Title: TG 16:0_20:1_18:2

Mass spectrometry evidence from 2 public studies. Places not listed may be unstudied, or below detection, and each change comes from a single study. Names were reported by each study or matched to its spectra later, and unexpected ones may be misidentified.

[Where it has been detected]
- aerial parts (Arabidopsis thaliana) | 1 study
- perigonadal white adipose tissue (Mus musculus) | 1 study
- aerial parts (Oryza sativa) | 1 study
- aerial parts (Solanum melongena) | 1 study